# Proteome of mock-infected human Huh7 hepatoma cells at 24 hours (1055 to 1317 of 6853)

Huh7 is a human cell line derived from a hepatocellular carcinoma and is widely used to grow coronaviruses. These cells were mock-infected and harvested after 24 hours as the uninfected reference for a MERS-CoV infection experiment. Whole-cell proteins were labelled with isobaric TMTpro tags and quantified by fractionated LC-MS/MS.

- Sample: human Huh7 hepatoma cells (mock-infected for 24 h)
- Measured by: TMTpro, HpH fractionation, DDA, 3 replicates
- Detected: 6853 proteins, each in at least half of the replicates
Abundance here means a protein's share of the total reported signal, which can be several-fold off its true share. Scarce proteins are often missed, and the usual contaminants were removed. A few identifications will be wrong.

PLXNB2 (Plexin-B2): 0.023%; MAT2A (S-adenosylmethionine synthase isoform type-2): 0.023%; NADK2 (NAD kinase 2, mitochondrial): 0.023%; ACAA1 (3-ketoacyl-CoA thiolase, peroxisomal): 0.023%; TIMM50 (Mitochondrial import inner membrane translocase subunit TIM50): 0.023%; AKAP1 (A-kinase anchor protein 1, mitochondrial): 0.023%; RFC1 (Replication factor C subunit 1): 0.023%; PICALM (Phosphatidylinositol-binding clathrin assembly protein): 0.023%; EDF1 (Endothelial differentiation-related factor 1): 0.023%; NLN (Neurolysin, mitochondrial): 0.023%.
DDX54 (ATP-dependent RNA helicase DDX54): 0.023%; POLD1 (DNA polymerase delta catalytic subunit): 0.023%; MRPL37 (Large ribosomal subunit protein mL37): 0.023%; PCMT1 (Protein-L-isoaspartate(D-aspartate) O-methyltransferase): 0.023%; XPO7 (Exportin-7): 0.023%; PREP (Prolyl endopeptidase): 0.023%; FXR1 (RNA-binding protein FXR1): 0.023%; CHERP (Calcium homeostasis endoplasmic reticulum protein): 0.023%; TM9SF3 (Transmembrane 9 superfamily member 3): 0.023%; TARDBP (TAR DNA-binding protein 43): 0.023%.
FANCI (Fanconi anemia group I protein): 0.023%; GLS (Glutaminase kidney isoform, mitochondrial): 0.023%; RPL31 (Large ribosomal subunit protein eL31): 0.023%; RPL11 (Large ribosomal subunit protein uL5): 0.023%; GUSB (Beta-glucuronidase): 0.023%; ZC3H18 (Zinc finger CCCH domain-containing protein 18): 0.023%; GNL3 (Guanine nucleotide-binding protein-like 3): 0.023%; PLRG1 (Pleiotropic regulator 1): 0.023%; NPLOC4 (Nuclear protein localization protein 4 homolog): 0.023%; FLOT1 (Flotillin-1): 0.023%.
PSMD7 (26S proteasome non-ATPase regulatory subunit 7): 0.023%; SRSF7 (Serine/arginine-rich splicing factor 7): 0.023%; SYMPK (Symplekin): 0.023%; STAT1 (Signal transducer and activator of transcription 1-alpha/beta): 0.023%; RBM26 (RNA-binding protein 26): 0.023%; UBE2M (NEDD8-conjugating enzyme Ubc12): 0.023%; SEC16A (Protein transport protein Sec16A): 0.022%; LARS2 (Leucine--tRNA ligase, mitochondrial): 0.022%; RPL29 (Large ribosomal subunit protein eL29): 0.022%; JUP (Junction plakoglobin): 0.022%.
MTOR (Serine/threonine-protein kinase mTOR): 0.022%; KDM1A (Lysine-specific histone demethylase 1A): 0.022%; ITGA6 (Integrin alpha-6): 0.022%; ST6GAL1 (Beta-galactoside alpha-2,6-sialyltransferase 1): 0.022%; ACTL6A (Actin-like protein 6A): 0.022%; MRPL1 (Large ribosomal subunit protein uL1m): 0.022%; RNPEP (Aminopeptidase B): 0.022%; ZNF326 (DBIRD complex subunit ZNF326): 0.022%; KDM2A (Lysine-specific demethylase 2A): 0.022%; CDC37 (Hsp90 co-chaperone Cdc37): 0.022%.
SNRPB2 (U2 small nuclear ribonucleoprotein B''): 0.022%; DPP4 (Dipeptidyl peptidase 4): 0.022%; SCARB1 (Scavenger receptor class B member 1): 0.022%; ACSL1 (Long-chain-fatty-acid--CoA ligase 1): 0.022%; PTCD3 (Small ribosomal subunit protein mS39): 0.022%; MFN2 (Mitofusin-2): 0.022%; RPL14 (Large ribosomal subunit protein eL14): 0.022%; CAPN1 (Calpain-1 catalytic subunit): 0.022%; DBT (Lipoamide acyltransferase component of branched-chain alpha-keto acid dehydrogenase complex, mitochondrial): 0.022%; EIF2S2 (Eukaryotic translation initiation factor 2 subunit 2): 0.022%.
AP3D1 (AP-3 complex subunit delta-1): 0.022%; NAA50 (N-alpha-acetyltransferase 50): 0.022%; TRAM1 (Translocating chain-associated membrane protein 1): 0.022%; NME1 (Nucleoside diphosphate kinase A): 0.022%; SORD (Sorbitol dehydrogenase): 0.022%; TACC1 (Transforming acidic coiled-coil-containing protein 1): 0.022%; DBNL (Drebrin-like protein): 0.022%; PYGL (Glycogen phosphorylase, liver form): 0.022%; CPSF6 (Cleavage and polyadenylation specificity factor subunit 6): 0.022%; RCC2 (Protein RCC2): 0.022%.
SUGT1 (Protein SGT1 homolog): 0.022%; RB1 (Retinoblastoma-associated protein): 0.022%; SPATS2L (SPATS2-like protein): 0.022%; SLC25A1 (Tricarboxylate transport protein, mitochondrial): 0.022%; SRP54 (Signal recognition particle subunit SRP54): 0.022%; ALDH9A1 (4-trimethylaminobutyraldehyde dehydrogenase): 0.022%; DNAJA3 (DnaJ homolog subfamily A member 3, mitochondrial): 0.022%; SAP18 (Histone deacetylase complex subunit SAP18): 0.022%; TWF1 (Twinfilin-1): 0.022%; ARHGEF2 (Rho guanine nucleotide exchange factor 2): 0.022%.
POLR1A (DNA-directed RNA polymerase I subunit RPA1): 0.022%; SLK (STE20-like serine/threonine-protein kinase): 0.022%; FABP5 (Fatty acid-binding protein 5): 0.022%; CPS1 (Carbamoyl-phosphate synthase [ammonia], mitochondrial): 0.022%; SLIRP (SRA stem-loop-interacting RNA-binding protein, mitochondrial): 0.022%; MYO1C (Unconventional myosin-Ic): 0.022%; NAMPT (Nicotinamide phosphoribosyltransferase): 0.022%; EWSR1 (RNA-binding protein EWS): 0.022%; CEBPZ (CCAAT/enhancer-binding protein zeta): 0.022%; FKBP5 (Peptidyl-prolyl cis-trans isomerase FKBP5): 0.022%.
POLDIP3 (Polymerase delta-interacting protein 3): 0.022%; ITGAV (Integrin alpha-V): 0.022%; EIF2B1 (Translation initiation factor eIF2B subunit alpha): 0.022%; COPS4 (COP9 signalosome complex subunit 4): 0.022%; TRRAP (Transformation/transcription domain-associated protein): 0.021%; GAK (Cyclin-G-associated kinase): 0.021%; ABAT (4-aminobutyrate aminotransferase, mitochondrial): 0.021%; RPAP3 (RNA polymerase II-associated protein 3): 0.021%; SEC24D (Protein transport protein Sec24D): 0.021%; CYB5R1 (NADH-cytochrome b5 reductase 1): 0.021%.
GALNT2 (Polypeptide N-acetylgalactosaminyltransferase 2): 0.021%; EIF3J (Eukaryotic translation initiation factor 3 subunit J): 0.021%; SAFB2 (Scaffold attachment factor B2): 0.021%; HDAC1 (Histone deacetylase 1): 0.021%; NRDC (Nardilysin): 0.021%; MRPL11 (Large ribosomal subunit protein uL11m): 0.021%; GNPDA1 (Glucosamine-6-phosphate deaminase 1): 0.021%; ALDH5A1 (Succinate-semialdehyde dehydrogenase, mitochondrial): 0.021%; KPNA2 (Importin subunit alpha-1): 0.021%; BUB3 (Mitotic checkpoint protein BUB3): 0.021%.
CEP170 (Centrosomal protein of 170 kDa): 0.021%; UTP14A (U3 small nucleolar RNA-associated protein 14 homolog A): 0.021%; DDX56 (Probable ATP-dependent RNA helicase DDX56): 0.021%; CUL4B (Cullin-4B): 0.021%; PDLIM1 (PDZ and LIM domain protein 1): 0.021%; COX6C (Cytochrome c oxidase subunit 6C): 0.021%; SNRPA (U1 small nuclear ribonucleoprotein A): 0.021%; YBX1 (Y-box-binding protein 1): 0.021%; HTT (Huntingtin): 0.021%; RBM15 (RNA-binding protein 15): 0.021%.
HMGA1 (High mobility group protein HMG-I/HMG-Y): 0.021%; GRB2 (Growth factor receptor-bound protein 2): 0.021%; ACO1 (Cytoplasmic aconitate hydratase): 0.021%; SPAG9 (C-Jun-amino-terminal kinase-interacting protein 4): 0.021%; ANAPC7 (Anaphase-promoting complex subunit 7): 0.021%; FAM120A (Constitutive coactivator of PPAR-gamma-like protein 1): 0.021%; G3BP1 (Ras GTPase-activating protein-binding protein 1): 0.021%; CDH17 (Cadherin-17): 0.021%; TCAF1 (TRPM8 channel-associated factor 1): 0.021%; CLGN (Calmegin): 0.021%.
NUCB2 (Nucleobindin-2): 0.021%; FDFT1 (Squalene synthase): 0.021%; PIGT (GPI-anchor transamidase component PIGT): 0.021%; CLPTM1 (Putative lipid scramblase CLPTM1): 0.021%; ZYX (Zyxin): 0.021%; PPIF (Peptidyl-prolyl cis-trans isomerase F, mitochondrial): 0.021%; SKIC8 (Superkiller complex protein 8): 0.021%; RAB35 (Ras-related protein Rab-35): 0.021%; SCAF11 (Protein SCAF11): 0.021%; BAZ2A (Bromodomain adjacent to zinc finger domain protein 2A): 0.021%.
YTHDC1 (YTH domain-containing protein 1): 0.021%; EIF2A (Eukaryotic translation initiation factor 2A): 0.021%; CNN2 (Calponin-2): 0.021%; NDUFV1 (NADH dehydrogenase [ubiquinone] flavoprotein 1, mitochondrial): 0.021%; YWHAG (14-3-3 protein gamma): 0.021%; BAG6 (Large proline-rich protein BAG6): 0.021%; SUMO1 (Small ubiquitin-related modifier 1): 0.021%; RRP15 (RRP15-like protein): 0.021%; CSTF3 (Cleavage stimulation factor subunit 3): 0.021%; RAB10 (Ras-related protein Rab-10): 0.021%.
NIBAN2 (Protein Niban 2): 0.021%; XRCC1 (DNA repair protein XRCC1): 0.021%; FADS1 (Acyl-CoA (8-3)-desaturase): 0.021%; RTN3 (Reticulon-3): 0.021%; FLII (Protein flightless-1 homolog): 0.02%; COLGALT1 (Procollagen galactosyltransferase 1): 0.02%; SNX5 (Sorting nexin-5): 0.02%; GBA1 (Lysosomal acid glucosylceramidase): 0.02%; PCBP2 (Poly(rC)-binding protein 2): 0.02%; DNAJC7 (DnaJ homolog subfamily C member 7): 0.02%.
ESF1 (ESF1 homolog): 0.02%; SOAT1 (Sterol O-acyltransferase 1): 0.02%; PRRC1 (Protein PRRC1): 0.02%; MPHOSPH10 (U3 small nucleolar ribonucleoprotein protein MPP10): 0.02%; AIP (AH receptor-interacting protein): 0.02%; PTGES2 (Prostaglandin E synthase 2): 0.02%; TMTC3 (Protein O-mannosyl-transferase TMTC3): 0.02%; PROX1 (Prospero homeobox protein 1): 0.02%; PYCR2 (Pyrroline-5-carboxylate reductase 2): 0.02%; U2SURP (U2 snRNP-associated SURP motif-containing protein): 0.02%.
NCLN (BOS complex subunit NCLN): 0.02%; CPNE1 (Copine-1): 0.02%; ATP6V1B2 (V-type proton ATPase subunit B, brain isoform): 0.02%; PALM2AKAP2 (PALM2-AKAP2 fusion protein): 0.02%; ARID1A (AT-rich interactive domain-containing protein 1A): 0.02%; MRE11 (Double-strand break repair protein MRE11): 0.02%; HDGFL2 (Hepatoma-derived growth factor-related protein 2): 0.02%; AQR (RNA helicase aquarius): 0.02%; PTPN23 (Tyrosine-protein phosphatase non-receptor type 23): 0.02%; PAF1 (RNA polymerase II-associated factor 1 homolog): 0.02%.
IVD (Isovaleryl-CoA dehydrogenase, mitochondrial): 0.02%; HM13 (Signal peptide peptidase): 0.02%; PSMD8 (26S proteasome non-ATPase regulatory subunit 8): 0.02%; LEMD3 (Inner nuclear membrane protein Man1): 0.02%; TMOD3 (Tropomodulin-3): 0.02%; PLEKHA5 (Pleckstrin homology domain-containing family A member 5): 0.02%; MAPK1 (Mitogen-activated protein kinase 1): 0.02%; GOLIM4 (Golgi integral membrane protein 4): 0.02%; PRPS1 (Ribose-phosphate pyrophosphokinase 1): 0.02%; TRIP12 (E3 ubiquitin-protein ligase TRIP12): 0.02%.
SPCS2 (Signal peptidase complex subunit 2): 0.02%; GALNT1 (Polypeptide N-acetylgalactosaminyltransferase 1): 0.02%; RNF40 (E3 ubiquitin-protein ligase BRE1B): 0.02%; CDH1 (Cadherin-1): 0.02%; GALM (Galactose mutarotase): 0.02%; COL18A1 (Collagen alpha-1(XVIII) chain): 0.02%; FDPS (Farnesyl pyrophosphate synthase): 0.02%; CNP (2',3'-cyclic-nucleotide 3'-phosphodiesterase): 0.02%; FERMT2 (Fermitin family homolog 2): 0.02%; UBE3A (Ubiquitin-protein ligase E3A): 0.02%.
GATM (Glycine amidinotransferase, mitochondrial): 0.02%; PLIN3 (Perilipin-3): 0.02%; RCN2 (Reticulocalbin-2): 0.02%; DNM1L (Dynamin-1-like protein): 0.02%; ANP32E (Acidic leucine-rich nuclear phosphoprotein 32 family member E): 0.02%; NOP14 (Nucleolar protein 14): 0.02%; CYC1 (Cytochrome c1, heme protein, mitochondrial): 0.02%; ALDH1B1 (Aldehyde dehydrogenase X, mitochondrial): 0.02%; SNAP23 (Synaptosomal-associated protein 23): 0.02%; XPOT (Exportin-T): 0.02%.
PCID2 (PCI domain-containing protein 2): 0.02%; FANCD2 (Fanconi anemia group D2 protein): 0.02%; RBM12B (RNA-binding protein 12B): 0.02%; AGT (Angiotensinogen): 0.019%; PSMB3 (Proteasome subunit beta type-3): 0.019%; APEH (Acylamino-acid-releasing enzyme): 0.019%; CLU (Clusterin): 0.019%; ERMP1 (Endoplasmic reticulum metallopeptidase 1): 0.019%; HECTD1 (E3 ubiquitin-protein ligase HECTD1): 0.019%; PGM2 (Phosphopentomutase): 0.019%.
SLC39A14 (Metal cation symporter ZIP14): 0.019%; PRMT5 (Protein arginine N-methyltransferase 5): 0.019%; PTGES3 (Prostaglandin E synthase 3): 0.019%; AKR1A1 (Aldo-keto reductase family 1 member A1): 0.019%; UBR5 (E3 ubiquitin-protein ligase UBR5): 0.019%; PCYT2 (Ethanolamine-phosphate cytidylyltransferase): 0.019%; ADNP (Activity-dependent neuroprotector homeobox protein): 0.019%; KLC2 (Kinesin light chain 2): 0.019%; ARPC1A (Actin-related protein 2/3 complex subunit 1A): 0.019%; ATP5MG (ATP synthase F(0) complex subunit g, mitochondrial): 0.019%.
CAPZA1 (F-actin-capping protein subunit alpha-1): 0.019%; RPS21 (Small ribosomal subunit protein eS21): 0.019%; ME2 (NAD-dependent malic enzyme, mitochondrial): 0.019%; VBP1 (Prefoldin subunit 3): 0.019%; CRTAP (Cartilage-associated protein): 0.019%; ANLN (Anillin): 0.019%; HARS1 (Histidine--tRNA ligase, cytoplasmic): 0.019%; ABCB1 (ATP-dependent translocase ABCB1): 0.019%; KIF4A (Chromosome-associated kinesin KIF4A): 0.019%; CTNNBL1 (Beta-catenin-like protein 1): 0.019%.
SAMM50 (Sorting and assembly machinery component 50 homolog): 0.019%; AGK (Acylglycerol kinase, mitochondrial): 0.019%; PGAM5 (Serine/threonine-protein phosphatase PGAM5, mitochondrial): 0.019%; PAFAH1B1 (Platelet-activating factor acetylhydrolase IB subunit beta): 0.019%; AIMP2 (Aminoacyl tRNA synthase complex-interacting multifunctional protein 2): 0.019%; PTPN11 (Tyrosine-protein phosphatase non-receptor type 11): 0.019%; FNDC3B (Fibronectin type III domain-containing protein 3B): 0.019%; GGCX (Vitamin K-dependent gamma-carboxylase): 0.019%; IDI1 (Isopentenyl-diphosphate Delta-isomerase 1): 0.019%; ABHD10 (Palmitoyl-protein thioesterase ABHD10, mitochondrial): 0.019%.
CLCC1 (Chloride channel CLIC-like protein 1): 0.019%; TRIM71 (E3 ubiquitin-protein ligase TRIM71): 0.019%; PSMA5 (Proteasome subunit alpha type-5): 0.019%; IPO9 (Importin-9): 0.019%; EIF3M (Eukaryotic translation initiation factor 3 subunit M): 0.019%; HMGB3 (High mobility group protein B3): 0.019%; FKBP2 (Peptidyl-prolyl cis-trans isomerase FKBP2): 0.019%; CPSF3 (Cleavage and polyadenylation specificity factor subunit 3): 0.019%; DAG1 (Dystroglycan 1): 0.019%; SCRIB (Protein scribble homolog): 0.019%.
AKAP13 (A-kinase anchor protein 13): 0.019%; HNMT (Histamine N-methyltransferase): 0.019%; SQLE (Squalene monooxygenase): 0.019%.